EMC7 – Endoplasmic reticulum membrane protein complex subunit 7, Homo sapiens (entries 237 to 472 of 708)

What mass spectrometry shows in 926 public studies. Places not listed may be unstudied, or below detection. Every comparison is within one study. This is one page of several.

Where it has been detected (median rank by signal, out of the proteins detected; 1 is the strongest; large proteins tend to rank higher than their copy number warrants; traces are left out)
  bone marrow mesenchymal stromal cells [rank 2100 of 4800 (2 studies, 1600 to 2600)]
  pancreatic cancer cells [rank 2400 of 6300 (3 studies, 2200 to 3600)]
  aortic smooth muscle cells [rank 2200 of 5300 (1 study)]
  embryonic stem cells [rank 2600 of 7200 (5 studies, 2300 to 3500)]
  Huh7 cells (Homo sapiens with Severe acute respiratory syndrome coronavirus 2) [rank 2400 of 5900 (2 studies, 2200 to 2600)]
  medulloblastoma tumor [rank 2800 of 8300 (1 study)]
  exocrine pancreas [rank 2400 of 5800 (2 studies, 2300 to 2400)]
  macrophages [rank 1900 of 3900 (1 study)]
  bronchial epithelial cells (Homo sapiens with Severe acute respiratory syndrome-related coronavirus) [rank 2300 of 5400 (1 study)]
  MKL-1 cells (Homo sapiens with Merkel cell polyomavirus) [rank 1900 of 3900 (1 study)]
  coronary artery endothelial cells [rank 2100 of 4700 (3 studies, 1900 to 2800)]
  293T cells (Homo sapiens with Severe acute respiratory syndrome coronavirus 2) [rank 2700 of 7600 (1 study)]
  neural stem cells [rank 2800 of 8400 (2 studies, 1900 to 3800)]
  NCI-H292 cells [rank 2400 of 6000 (1 study)]
  HaCaT cells [rank 2600 of 7100 (4 studies, 1000 to 3700)]
  H441 cells [rank 2700 of 7600 (3 studies, 1200 to 3200)]
  ChiPS4 cells [rank 1900 of 3900 (1 study)]
  GP2d cells [rank 2500 of 6200 (1 study)]
  olfactory neuroepithelial cells [rank 1700 of 2900 (1 study)]
  Huh7 cells (Homo sapiens with MERS coronavirus) [rank 2600 of 6900 (1 study)]
  breast tumor [rank 2400 of 5700 (2 studies, 2300 to 2400)]
  cardiac organoids [rank 2300 of 5200 (2 studies, 2100 to 2400)]
  A549 cells (Homo sapiens with Simian adenovirus Y25 with Severe acute respiratory syndrome coronavirus 2) [rank 2500 of 6400 (1 study)]
  iPSC-derived midbrain dopaminergic neurons [rank 2600 of 6800 (2 studies, 1800 to 3400)]
  muscle-tendon tissue [rank 1700 of 3000 (1 study)]
  skin tumor [rank 2500 of 6500 (1 study)]
  skeletal muscle myotubes [rank 1900 of 3600 (1 study)]
  HepaRG cells [rank 1600 of 2400 (1 study)]
  diffuse intrinsic pontine glioma cells [rank 1600 of 2600 (1 study)]
  lung microvascular endothelial cells [rank 2200 of 4600 (1 study)]
  embryoid bodies [rank 2200 of 4700 (1 study)]
  HEK293T cells [rank 2400 of 5700 (32 studies, middle half 2000 to 2800)]
  SW620 cells [rank 2600 of 6800 (3 studies, 2100 to 2900)]
  T24 cells [rank 2500 of 6400 (2 studies, 1700 to 3300)]
  soleus muscle [rank 1900 of 3600 (1 study)]
  C3A cells [rank 1900 of 3400 (1 study)]
  CD4+ CAR-T cells [rank 2300 of 5100 (1 study)]
  Ramos cells [rank 2600 of 6600 (3 studies, 1300 to 2600)]
  bladder cancer cell lines [rank 2200 of 4900 (1 study)]
  HT-29 cells [rank 2800 of 7500 (5 studies, 850 to 4500)]
  T cells [rank 2100 of 4400 (5 studies, 1900 to 3200)]
  dentate gyrus [rank 2300 of 4900 (1 study)]
  Huh-7 Lunet cells [rank 1700 of 2700 (1 study)]
  hepatic stellate cells [rank 2600 of 6400 (1 study)]
  HMEC-1 cells [rank 1900 of 3300 (1 study)]
  OPM-2 cells [rank 2900 of 8100 (1 study)]
  bronchial epithelial cells [rank 2400 of 5500 (1 study)]
  anterior lens capsule [rank 2400 of 5500 (1 study)]
  QH cells [rank 1900 of 3500 (1 study)]
  BT-474 cells [rank 2900 of 7700 (2 studies, 1900 to 3900)]
  myotubes [rank 2300 of 4800 (1 study)]
  NB1 cells [rank 3000 of 8300 (2 studies, 1900 to 4100)]
  A-498 cells [rank 2800 of 7400 (1 study)]
  liver sinusoidal endothelial cells [rank 2700 of 6800 (1 study)]
  LX-2 cells [rank 2800 of 7300 (2 studies, 1100 to 4500)]
  Calu-3 cells (Homo sapiens with Severe acute respiratory syndrome coronavirus 2) [rank 2900 of 7400 (3 studies, 1500 to 3700)]
  THP-1 cells (Homo sapiens with Mycobacterium marinum) [rank 1800 of 3100 (1 study)]
  aortic valve [rank 2000 of 3800 (1 study)]
  placental villi [rank 1900 of 3200 (1 study)]
  NCI-H1650 cells [rank 1900 of 3300 (1 study)]
  HFFF2 cells [rank 2700 of 6700 (1 study)]
  T47D cells [rank 2500 of 5700 (4 studies, 2200 to 3300)]
  A549 cells (Homo sapiens with Severe acute respiratory syndrome coronavirus 2) [rank 2200 of 4500 (3 studies, 1500 to 2400)]
  peripheral blood leukocytes [rank 2100 of 4100 (1 study)]
  heart [rank 2200 of 4300 (2 studies, 1400 to 3000)]
  AMO-1 cells [rank 2400 of 5300 (1 study)]
  SK-N-BE(2) cells [rank 2700 of 6600 (2 studies, 2200 to 3200)]
  brain [rank 2500 of 5500 (2 studies, 1600 to 3300)]
  HFFF-TERT fibroblasts (Homo sapiens with human cytomegalovirus) [rank 2500 of 5800 (1 study)]
  podocytes [rank 1800 of 2900 (1 study)]
  high-grade glioma [rank 2300 of 4600 (1 study)]
  TIG-3 cells [rank 2700 of 6700 (1 study)]
  A549 cells (Homo sapiens with Influenza B virus) [rank 2400 of 5300 (1 study)]
  22Rv1 cells [rank 2500 of 5500 (6 studies, 720 to 3100)]
  iPSC-derived cardiac cells [rank 2800 of 6800 (1 study)]
  NCI-H660 cells [rank 3300 of 9500 (1 study)]
  mobilized peripheral blood CD34+ cells [rank 3100 of 8300 (1 study)]
  MM6 cells [rank 2600 of 5900 (1 study)]
  HL-60 cells [rank 2600 of 5700 (3 studies, 2300 to 3800)]
  prefrontal cortex [rank 3100 of 8500 (1 study)]
  placental villi (Homo sapiens with Zika virus) [rank 1900 of 3200 (1 study)]
  RPMI-8226 cells [rank 2700 of 6200 (2 studies, 2400 to 2900)]
  synovial membrane [rank 2800 of 7000 (1 study)]
  RPE1 cells [rank 2400 of 5100 (2 studies, 2100 to 2800)]
  SF188 cells [rank 1800 of 2800 (1 study)]
  bronchial epithelial cells (Homo sapiens with Severe acute respiratory syndrome coronavirus 2) [rank 2500 of 5400 (1 study)]
  1BR3-hTERT cells [rank 2900 of 7400 (1 study)]
  bone marrow plasma cells [rank 2100 of 3900 (1 study)]
  LPS141 cells [rank 2800 of 6600 (1 study)]
  liver spheroids [rank 2600 of 5900 (1 study)]
  HMC3 cells [rank 3100 of 8100 (2 studies, 1100 to 5100)]
  mesenchymal stem cells [rank 2400 of 5100 (4 studies, 1100 to 4800)]
  AML cells [rank 2700 of 6000 (3 studies, 2500 to 3300)]
  iPSC-derived cortical neurons [rank 2500 of 5500 (2 studies, 2300 to 2800)]
  intestinal organoid monolayers (Homo sapiens with microbial community) [rank 2700 of 6300 (1 study)]
  451Lu cells [rank 2200 of 4000 (1 study)]
  intracellular in epithelial cells (Pseudomonas aeruginosa with Homo sapiens) [rank 2200 of 4200 (1 study)]
  MCF7-TR cells [rank 1900 of 3100 (1 study)]
  MOLM-13 cells [rank 3000 of 7600 (2 studies, 2300 to 3700)]
  entorhinal cortex [rank 2400 of 4800 (1 study)]
  colon organoids [rank 2500 of 5400 (2 studies, 2000 to 3100)]
  kidney tubular epithelial cells [rank 3300 of 9200 (1 study)]
  iPSC-derived cardiomyocyte differentiation culture [rank 2300 of 4400 (1 study)]
  HK-2 cells (Homo sapiens with Severe acute respiratory syndrome coronavirus 2) [rank 2300 of 4300 (1 study)]
  AML blasts [rank 2600 of 5800 (2 studies, 2100 to 3200)]
  SK-MEL-2 cells [rank 2800 of 6600 (1 study)]
  mature monocyte-derived dendritic cells (Homo sapiens with human herpesvirus 2) [rank 2200 of 3800 (1 study)]
  brain microvascular endothelial cells [rank 2400 of 4900 (5 studies, 1700 to 2700)]
  rectal cancer [rank 2200 of 4000 (1 study)]
  low-grade serous ovarian carcinoma cell lines [rank 2600 of 5500 (1 study)]
  cerebral organoids [rank 2900 of 6800 (5 studies, 1400 to 4600)]
  MRC-5 cells [rank 2700 of 5900 (1 study)]
  MDA-MB-231 cells [rank 2400 of 4900 (26 studies, middle half 1900 to 2800)]
  ARPE-19 cells [rank 2800 of 6600 (2 studies, 2200 to 3500)]
  trophoblast stem cells [rank 2500 of 5200 (2 studies, 2200 to 2800)]
  SK-N-BE(2)-C cells [rank 2400 of 4700 (1 study)]
  LUHMES cells [rank 2400 of 4700 (2 studies, 2400 to 2500)]
  white matter [rank 2900 of 6900 (1 study)]
  OKF6/TERT1 cells [rank 2300 of 4100 (1 study)]
  U251 cells [rank 2600 of 5400 (3 studies, 2500 to 2700)]
  U1 cells (Homo sapiens with Human immunodeficiency virus 1) [rank 2900 of 6400 (1 study)]
  MEL202 R625G-DEG cells [rank 3200 of 7900 (1 study)]
  N/TERT-1 keratinocytes [rank 3000 of 6900 (1 study)]
  esophagus [rank 2400 of 4600 (2 studies, 1800 to 3100)]
  right atrial appendage [rank 2200 of 3900 (1 study)]
  hTERT RPE-1 cells [rank 3000 of 7100 (3 studies, 1300 to 4300)]
  iPSC-derived astrocytes (Homo sapiens with JC polyomavirus) [rank 3100 of 7600 (1 study)]
  RCC4 cells [rank 2800 of 6300 (1 study)]
  MRC-5 cells (Homo sapiens with Simian adenovirus Y25 with Severe acute respiratory syndrome coronavirus 2) [rank 2800 of 5900 (1 study)]
  Panc-1 cells [rank 2900 of 6600 (5 studies, 2500 to 3800)]
  lung tumor [rank 2900 of 6600 (3 studies, 2400 to 4400)]
  HPNE cells [rank 2500 of 4900 (1 study)]
  acute myeloid leukemia cells [rank 2400 of 4300 (1 study)]
  cultured adipocytes [rank 2800 of 6000 (1 study)]
  liver [rank 2600 of 5100 (8 studies, middle half 2300 to 3300)]
  heart left ventricle [rank 3000 of 6800 (2 studies, 2600 to 3400)]
  HCT116 cells [rank 2900 of 6100 (20 studies, middle half 2400 to 3300)]
  jejunal enteroids [rank 3000 of 6700 (1 study)]
  left ventricle [rank 2500 of 4700 (4 studies, 2200 to 2900)]
  LP-1 cells [rank 3300 of 8100 (1 study)]
  thyroid gland [rank 2400 of 4100 (2 studies, 2200 to 2500)]
  KGN cells [rank 2500 of 4600 (2 studies, 2200 to 2800)]
  OE33 cells [rank 2200 of 3700 (1 study)]
  skin [rank 2500 of 4700 (3 studies, 2100 to 3200)]
  A673 cells [rank 2800 of 5900 (2 studies, 2000 to 3600)]
  pancreatic duct-like organoids [rank 2600 of 5200 (2 studies, 2000 to 3300)]
  Capan-2 cells [rank 2600 of 4900 (1 study)]
  Ewing sarcoma xenograft tumors (Homo sapiens with Mus musculus) [rank 2800 of 5600 (1 study)]
  NCI-H838 cells [rank 2100 of 3100 (1 study)]
  HCCLM3 cells [rank 2800 of 5800 (1 study)]
  Flp-In 293 cells [rank 3200 of 7700 (1 study)]
  Mono-Mac-6 cells [rank 2900 of 6000 (1 study)]
  SNU-C5 cells (Homo sapiens with Escherichia coli) [rank 3500 of 9100 (1 study)]
  hepatocyte spheroids [rank 2100 of 3200 (1 study)]
  neural progenitor cells [rank 3200 of 7500 (2 studies, 2300 to 4200)]
  UPMD2 cells [rank 2100 of 3200 (1 study)]
  PSN1 cells [rank 3500 of 8900 (1 study)]
  Expi293F cells [rank 2200 of 3400 (1 study)]
  MDA-MB-468 cells [rank 2800 of 5600 (5 studies, 1900 to 3600)]
  tumor pericytes [rank 2800 of 5600 (1 study)]
  internal thoracic artery endothelial cells [rank 2000 of 3000 (1 study)]
  HEK293 Flp-In cells [rank 3400 of 8400 (1 study)]
  OVCAR-8 cells [rank 2900 of 6000 (1 study)]
  dermal microvascular endothelial cells [rank 3100 of 6700 (2 studies, 3000 to 3100)]
  peripheral blood leukemia cells [rank 2800 of 5600 (3 studies, 2800 to 3500)]
  A2780 cells [rank 3200 of 7300 (3 studies, 2000 to 3800)]
  BJ-5ta cells [rank 3000 of 6400 (1 study)]
  limbal epithelial stem cells [rank 2400 of 4100 (1 study)]
  kidney organoids [rank 2300 of 3800 (2 studies, 2300 to 2400)]
  SUM159PT cells [rank 2800 of 5600 (4 studies, 1400 to 4200)]
  DKFZ-BT40 cells [rank 2800 of 5600 (1 study)]
  SiHa cells (Homo sapiens with Human papillomavirus type 16) [rank 2400 of 3900 (1 study)]
  ML-2 cells [rank 2900 of 5800 (1 study)]
  CaOV3 cells [rank 2700 of 5000 (1 study)]
  left atrium [rank 2800 of 5300 (1 study)]
  Caco-2 cells (Homo sapiens with Severe acute respiratory syndrome coronavirus 2) [rank 2700 of 5100 (4 studies, 1500 to 3400)]
  myoblasts (Homo sapiens with Zika virus) [rank 2200 of 3300 (1 study)]
  iPSC-derived myoblasts [rank 2900 of 5700 (1 study)]
  SNU-C5 cells [rank 3400 of 8000 (1 study)]
  OV81.2 cells [rank 3300 of 7200 (1 study)]
  3D bone model [rank 2200 of 3300 (1 study)]
  MEG-01 cells [rank 3300 of 7400 (1 study)]
  neuroblastoma cells [rank 2400 of 3800 (1 study)]
  substantia nigra [rank 2700 of 5000 (2 studies, 2400 to 3000)]
  SW1990 cells [rank 3200 of 7000 (1 study)]
  RPTEC/TERT1 cells [rank 2400 of 4000 (1 study)]
  HGEK-16 gingival keratinocytes (Homo sapiens with Aggregatibacter aphrophilus) [rank 2200 of 3300 (1 study)]
  A1847 cells [rank 2600 of 4400 (1 study)]
  lung [rank 3300 of 7300 (4 studies, 2700 to 4900)]
  NT2-D1 cells [rank 2700 of 4800 (1 study)]
  A375 cells [rank 3000 of 5900 (12 studies, middle half 2200 to 3600)]
  pancreas [rank 3100 of 6200 (3 studies, 1400 to 3200)]
  N/TERT keratinocytes [rank 2700 of 4700 (1 study)]
  hepatocyte-like cells [rank 2200 of 3300 (1 study)]
  Tig120 fibroblasts [rank 2300 of 3500 (1 study)]
  myoblasts [rank 2300 of 3400 (1 study)]
  U937 cells [rank 3000 of 5800 (5 studies, 2000 to 3800)]
  mature monocyte-derived dendritic cells (Homo sapiens with human herpesvirus 1) [rank 2400 of 3800 (1 study)]
  SK-N-BE(2) cells (Homo sapiens with Human alphaherpesvirus 3) [rank 2900 of 5600 (1 study)]
  HEK293T cells (Homo sapiens with Severe acute respiratory syndrome coronavirus 2) [rank 2800 of 5200 (1 study)]
  LM2 cells [rank 3400 of 7400 (1 study)]
  Ewing sarcoma cells [rank 3400 of 7300 (1 study)]
  A375R cells [rank 3000 of 5600 (1 study)]
  Flp-In T-REx 293 cells [rank 3600 of 8300 (1 study)]
  SK-MEL-239 cells [rank 2700 of 4700 (1 study)]
  THP-1 cells (Homo sapiens with Semliki Forest virus) [rank 2800 of 4900 (1 study)]
  SeAx cells [rank 2300 of 3500 (1 study)]
  KG-1 cells [rank 3100 of 6000 (1 study)]
  SKM-1 cells [rank 3100 of 6000 (1 study)]
  LS180 cells [rank 4200 of 11000 (1 study)]
  colon goblet cells [rank 3300 of 6800 (1 study)]
  patient-derived tumoroids [rank 3300 of 6600 (1 study)]
  kidney cortex [rank 3200 of 6200 (1 study)]
  MM.1S cells [rank 3100 of 5900 (5 studies, 1900 to 4700)]
  PLB-985 cells [rank 3100 of 5900 (1 study)]
  MIA PaCa-2 cells [rank 3100 of 6100 (7 studies, 1900 to 3500)]
  right atrium [rank 2900 of 5200 (2 studies, 2700 to 3200)]
  MUTZ-3 cells [rank 2600 of 4200 (1 study)]
  jejunal mucosa [rank 3200 of 6400 (1 study)]
  liver metastasis [rank 3400 of 7000 (1 study)]
  medulloblastoma [rank 3600 of 7700 (2 studies, 2800 to 4400)]
  OCI-AML5 cells [rank 3100 of 5900 (1 study)]
  fibroblasts (Homo sapiens with Murine respirovirus) [rank 3500 of 7300 (1 study)]
  LM3 cells [rank 3000 of 5300 (1 study)]
  ovarian tumor [rank 3500 of 7300 (3 studies, 3100 to 4200)]
  midbrain organoids [rank 3200 of 6300 (1 study)]
  OCI-AML3 cells [rank 2900 of 5100 (2 studies, 2500 to 3400)]
  colon [rank 2800 of 4800 (3 studies, 2600 to 3100)]
  EA.hy926 cells [rank 3700 of 7900 (2 studies, 3400 to 3900)]
  blood neutrophils [rank 2900 of 5000 (1 study)]
  mammary xenograft tumor (Homo sapiens with Mus musculus) [rank 3700 of 8100 (1 study)]
  SD-1 cells [rank 3100 of 5700 (1 study)]
  NCI-H1568 cells [rank 3500 of 7200 (1 study)]
  SK-HEP-1 cells [rank 2500 of 3600 (1 study)]
  cortical organoids [rank 2900 of 4900 (3 studies, 2300 to 3000)]
  RC-K8 cells [rank 3700 of 7800 (1 study)]